## KTN1, Kinectin 1 in Equus caballus

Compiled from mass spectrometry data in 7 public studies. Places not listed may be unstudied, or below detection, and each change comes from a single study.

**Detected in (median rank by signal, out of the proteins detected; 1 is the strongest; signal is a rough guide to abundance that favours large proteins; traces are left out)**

* myofibroblasts — rank 310 of 3200 (1 study)
* right ventricle — rank 380 of 4600 (1 study)
* right atrium — rank 900 of 3900 (2 studies, 340 to 1500)
* left ventricle — rank 1000 of 3600 (2 studies, 380 to 1700)
* superficial digital flexor tendon — rank 1300 of 4600 (1 study)
* dental pulp — rank 580 of 880 (1 study)
* deep digital flexor tendon — rank 1400 of 3900 (1 study)
* common digital extensor tendon — rank 1600 of 3800 (1 study)
* left atrium — rank 1400 of 3100 (3 studies, 360 to 1600)
* articular cartilage — rank 1800 of 3000 (1 study)